**WH1 domain-containing protein (EVL) in Cavia porcellus**

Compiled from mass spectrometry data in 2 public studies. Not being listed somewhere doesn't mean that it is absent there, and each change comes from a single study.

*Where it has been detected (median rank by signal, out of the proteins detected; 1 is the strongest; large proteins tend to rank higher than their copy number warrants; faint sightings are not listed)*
- retina [#3200 of 6600 (1 study)]
- choroid [#3300 of 6700 (1 study)]

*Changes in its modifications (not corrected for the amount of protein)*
- T308 phosphorylation (XP_023417803.1): left ventricle free wall of guinea pig hearts; aortic constriction plus isoproterenol heart failure vs sham control: 1.8x lower (n=4)